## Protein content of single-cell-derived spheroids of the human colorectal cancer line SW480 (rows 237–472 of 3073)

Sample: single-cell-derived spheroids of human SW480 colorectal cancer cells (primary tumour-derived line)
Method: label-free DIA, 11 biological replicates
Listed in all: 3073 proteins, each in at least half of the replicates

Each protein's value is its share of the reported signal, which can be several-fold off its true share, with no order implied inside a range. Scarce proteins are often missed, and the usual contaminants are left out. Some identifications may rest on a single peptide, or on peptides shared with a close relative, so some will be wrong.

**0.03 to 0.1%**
AARS1 – Alanine--tRNA ligase, cytoplasmic
ACAA1 – 3-ketoacyl-CoA thiolase, peroxisomal
ACAT1 – Acetyl-CoA acetyltransferase, mitochondrial
ACAT2 – Acetyl-CoA acetyltransferase, cytosolic
ACIN1 – Apoptotic chromatin condensation inducer in the nucleus
ACOT7 – Cytosolic acyl coenzyme A thioester hydrolase
ACTBL2 – Beta-actin-like protein 2
ACTN1 – Alpha-actinin-1
ACTR2 – Actin-related protein 2
AHSA1 – Activator of 90 kDa heat shock protein ATPase homolog 1
AIFM1 – Apoptosis-inducing factor 1, mitochondrial
AK1 – Adenylate kinase isoenzyme 1
AK2 – Adenylate kinase 2, mitochondrial
AKR1C3 – Aldo-keto reductase family 1 member C3
ALDH9A1 – 4-trimethylaminobutyraldehyde dehydrogenase
ALYREF – THO complex subunit 4
ANP32E – Acidic leucine-rich nuclear phosphoprotein 32 family member E
ANXA5 – Annexin A5
APEX1 – DNA repair nuclease/redox regulator APEX1
APMAP – Adipocyte plasma membrane-associated protein
ARIH2 – E3 ubiquitin-protein ligase ARIH2
ARPC4 – Actin-related protein 2/3 complex subunit 4
ATIC – Bifunctional purine biosynthesis protein ATIC
ATP1A1 – Sodium/potassium-transporting ATPase subunit alpha-1
ATP5F1C – ATP synthase F(1) complex subunit gamma, mitochondrial
ATP5PD – ATP synthase peripheral stalk subunit d, mitochondrial
BSG – Basigin
CAD – Multifunctional protein CAD
CAP1 – Adenylyl cyclase-associated protein 1
CAPZA2 – F-actin-capping protein subunit alpha-2
CCT4 – T-complex protein 1 subunit delta
CCT5 – T-complex protein 1 subunit epsilon
CCT6A – T-complex protein 1 subunit zeta
CCT7 – T-complex protein 1 subunit eta
CDC42 – Cell division control protein 42 homolog
CDK1 – Cyclin-dependent kinase 1
CIRBP – Cold-inducible RNA-binding protein
CMPK1 – UMP-CMP kinase
CNDP2 – Cytosolic non-specific dipeptidase
CNTNAP4 – Contactin-associated protein-like 4
COPB2 – Coatomer subunit beta'
COX4I1 – Cytochrome c oxidase subunit 4 isoform 1, mitochondrial
COX6C – Cytochrome c oxidase subunit 6C
COX7A2 – Cytochrome c oxidase subunit 7A2, mitochondrial
CS – Citrate synthase, mitochondrial
CSE1L – Exportin-2
CTNND1 – Catenin delta-1
CTSD – Cathepsin D
DBI – Acyl-CoA-binding protein
DDB1 – DNA damage-binding protein 1
DDX3X – ATP-dependent RNA helicase DDX3X
DSP – Desmoplakin
EEA1 – Early endosome antigen 1
EHD4 – EH domain-containing protein 4
EIF2A – Eukaryotic translation initiation factor 2A
EIF2S1 – Eukaryotic translation initiation factor 2 subunit 1
EIF4A2 – Eukaryotic initiation factor 4A-II
EIF4H – Eukaryotic translation initiation factor 4H
ELAVL1 – ELAV-like protein 1
ERP29 – Endoplasmic reticulum resident protein 29
ETFA – Electron transfer flavoprotein subunit alpha, mitochondrial
EZR – Ezrin
FABP5 – Fatty acid-binding protein 5
FANCM – Fanconi anemia group M protein
FKBP3 – Peptidyl-prolyl cis-trans isomerase FKBP3
FKBP4 – Peptidyl-prolyl cis-trans isomerase FKBP4
FLNA – Filamin-A
FLNC – Filamin-C
FSCN1 – Fascin
FUBP1 – Far upstream element-binding protein 1
G6PD – Glucose-6-phosphate 1-dehydrogenase
GANAB – Neutral alpha-glucosidase AB
GGH – Gamma-glutamyl hydrolase
GLOD4 – Glyoxalase domain-containing protein 4
GLUD1 – Glutamate dehydrogenase 1, mitochondrial
GMDS – GDP-mannose 4,6 dehydratase
GNAI2 – Guanine nucleotide-binding protein G(i) subunit alpha-2
GNB1 – Guanine nucleotide-binding protein G(I)/G(S)/G(T) subunit beta-1
GOT2 – Aspartate aminotransferase, mitochondrial
GPI – Glucose-6-phosphate isomerase
GRHPR – Glyoxylate reductase/hydroxypyruvate reductase
GSS – Glutathione synthetase
H2AZ1/H2AZ2 – Histone H2A.Z
HDGF – Hepatoma-derived growth factor
HMGB2 – High mobility group protein B2
HNRNPA0 – Heterogeneous nuclear ribonucleoprotein A0
HNRNPA3 – Heterogeneous nuclear ribonucleoprotein A3
HNRNPAB – Heterogeneous nuclear ribonucleoprotein A/B
HNRNPH3 – Heterogeneous nuclear ribonucleoprotein H3
HNRNPL – Heterogeneous nuclear ribonucleoprotein L
HNRNPR – Heterogeneous nuclear ribonucleoprotein R
HPRT1 – Hypoxanthine-guanine phosphoribosyltransferase
HSD17B10 – 3-hydroxyacyl-CoA dehydrogenase type-2
HSPA1A/HSPA1B – Heat shock 70 kDa protein 1A
HSPA4 – Heat shock 70 kDa protein 4
HSPA4L – Heat shock 70 kDa protein 4L
HSPH1 – Heat shock protein 105 kDa
IDH1 – Isocitrate dehydrogenase [NADP] cytoplasmic
ILF2 – Interleukin enhancer-binding factor 2
ILF3 – Interleukin enhancer-binding factor 3
IMMT – MICOS complex subunit MIC60
IMPDH2 – Inosine-5'-monophosphate dehydrogenase 2
ITGA6 – Integrin alpha-6
KPNA2 – Importin subunit alpha-1
LAMP1 – Lysosome-associated membrane glycoprotein 1
LMNB1 – Lamin-B1
LRPPRC – Leucine-rich PPR motif-containing protein, mitochondrial
LRRC59 – Leucine-rich repeat-containing protein 59
LSM2 – U6 snRNA-associated Sm-like protein LSm2
MACROH2A1 – Core histone macro-H2A.1
MAPRE1 – Microtubule-associated protein RP/EB family member 1
MARCKSL1 – MARCKS-related protein
MCTS1 – Malignant T-cell-amplified sequence 1
MTHFD1 – C-1-tetrahydrofolate synthase, cytoplasmic
MTPN – Myotrophin
MYG1 – MYG1 exonuclease
MYH9 – Myosin-9
MYL12B – Myosin regulatory light chain 12B
NAP1L4 – Nucleosome assembly protein 1-like 4
NDUFV2 – NADH dehydrogenase [ubiquinone] flavoprotein 2, mitochondrial
NFIC – Nuclear factor 1 C-type
NME1 – Nucleoside diphosphate kinase A
NSUN2 – RNA cytosine C(5)-methyltransferase NSUN2
NUDC – Nuclear migration protein nudC
NUDT5 – ADP-sugar pyrophosphatase
OAT – Ornithine aminotransferase, mitochondrial
PABPC1 – Polyadenylate-binding protein 1
PAFAH1B2 – Platelet-activating factor acetylhydrolase IB subunit alpha2
PAFAH1B3 – Platelet-activating factor acetylhydrolase IB subunit alpha1
PCBP1 – Poly(rC)-binding protein 1
PCMT1 – Protein-L-isoaspartate(D-aspartate) O-methyltransferase
PDIA6 – Protein disulfide-isomerase A6
PFDN1 – Prefoldin subunit 1
PGM2 – Phosphopentomutase
PGRMC1 – Membrane-associated progesterone receptor component 1
PHB1 – Prohibitin 1
PHB2 – Prohibitin-2
PLEC – Plectin
PPA2 – Inorganic pyrophosphatase 2, mitochondrial
PPIB – Peptidyl-prolyl cis-trans isomerase B
PPP1CB – Serine/threonine-protein phosphatase PP1-beta catalytic subunit
PRDX4 – Peroxiredoxin-4
PRKDC – DNA-dependent protein kinase catalytic subunit
PRMT5 – Protein arginine N-methyltransferase 5
PSMA2 – Proteasome subunit alpha type-2
PSMA3 – Proteasome subunit alpha type-3
PSMA4 – Proteasome subunit alpha type-4
PSMA5 – Proteasome subunit alpha type-5
PSMA7 – Proteasome subunit alpha type-7
PSMB1 – Proteasome subunit beta type-1
PSMB10 – Proteasome subunit beta type-10
PSMB7 – Proteasome subunit beta type-7
PSME1 – Proteasome activator complex subunit 1
PSME3 – Proteasome activator complex subunit 3
RAB7A – Ras-related protein Rab-7a
RACK1 – Small ribosomal subunit protein RACK1
RANBP1 – Ran-specific GTPase-activating protein
RBBP4 – Histone-binding protein RBBP4
RBM8A – RNA-binding protein 8A
RBP1 – Retinol-binding protein 1
RCC2 – Protein RCC2
RHOA – Transforming protein RhoA
RPL13A – Large ribosomal subunit protein uL13
RPL15 – Large ribosomal subunit protein eL15
RPL17 – Large ribosomal subunit protein uL22
RPL18 – Large ribosomal subunit protein eL18
RPL19 – Large ribosomal subunit protein eL19
RPL23 – Large ribosomal subunit protein uL14
RPL26 – Large ribosomal subunit protein uL24
RPL27 – Large ribosomal subunit protein eL27
RPL3 – Large ribosomal subunit protein uL3
RPL30 – Large ribosomal subunit protein eL30
RPL4 – Large ribosomal subunit protein uL4
RPL6 – Large ribosomal subunit protein eL6
RPL7 – Large ribosomal subunit protein uL30
RPL7A – Large ribosomal subunit protein eL8
RPL8 – Large ribosomal subunit protein uL2
RPLP0 – Large ribosomal subunit protein uL10
RPN1 – Dolichyl-diphosphooligosaccharide--protein glycosyltransferase subunit 1
RPS10 – Small ribosomal subunit protein eS10
RPS11 – Small ribosomal subunit protein uS17
RPS13 – Small ribosomal subunit protein uS15
RPS16 – Small ribosomal subunit protein uS9
RPS17 – Small ribosomal subunit protein eS17
RPS2 – Small ribosomal subunit protein uS5
RPS21 – Small ribosomal subunit protein eS21
RPS23 – Small ribosomal subunit protein uS12
RPS25 – Small ribosomal subunit protein eS25
RPS27 – Small ribosomal subunit protein eS27
RPS3A – Small ribosomal subunit protein eS1
RPS4X – Small ribosomal subunit protein eS4, X isoform
RPS6 – Small ribosomal subunit protein eS6
RPS8 – Small ribosomal subunit protein eS8
RUVBL1 – RuvB-like 1
S100A10 – Protein S100-A10
S100A13 – Protein S100-A13
SF3B3 – Splicing factor 3B subunit 3
SHMT2 – Serine hydroxymethyltransferase, mitochondrial
SKP1 – S-phase kinase-associated protein 1
SLC3A2 – Amino acid transporter heavy chain SLC3A2
SMS – Spermine synthase
SNRPD2 – Small nuclear ribonucleoprotein Sm D2
SNRPD3 – Small nuclear ribonucleoprotein Sm D3
SNRPGP15/SNRPG – Putative small nuclear ribonucleoprotein G-like protein 15
SRRM2 – Serine/arginine repetitive matrix protein 2
SRSF1 – Serine/arginine-rich splicing factor 1
SRSF7 – Serine/arginine-rich splicing factor 7
SRSF9 – Serine/arginine-rich splicing factor 9
SSB – Lupus La protein
STMN2 – Stathmin-2
SUMO2 – Small ubiquitin-related modifier 2
SYNGR2 – Synaptogyrin-2
TARDBP – TAR DNA-binding protein 43
TARS1 – Threonine--tRNA ligase 1, cytoplasmic
TBCA – Tubulin-specific chaperone A
TCP1 – T-complex protein 1 subunit alpha
TIMM50 – Mitochondrial import inner membrane translocase subunit TIM50
TKTL2 – Transketolase-like protein 2
TLN1 – Talin-1
TUBB3 – Tubulin beta-3 chain
TXNDC12 – Thioredoxin domain-containing protein 12
U2AF2 – Splicing factor U2AF 65 kDa subunit
UBAP2L – Ubiquitin-associated protein 2-like
UBE2L3 – Ubiquitin-conjugating enzyme E2 L3
UBE2V1 – Ubiquitin-conjugating enzyme E2 variant 1
UFM1 – Ubiquitin-fold modifier 1
UGDH – UDP-glucose 6-dehydrogenase
USP5 – Ubiquitin carboxyl-terminal hydrolase 5
VAT1 – Synaptic vesicle membrane protein VAT-1 homolog
VCL – Vinculin
VCP – Transitional endoplasmic reticulum ATPase
VDAC1 – Non-selective voltage-gated ion channel VDAC1
VDAC2 – Non-selective voltage-gated ion channel VDAC2
WARS1 – Tryptophan--tRNA ligase, cytoplasmic
XRCC6 – X-ray repair cross-complementing protein 6
YARS1 – Tyrosine--tRNA ligase, cytoplasmic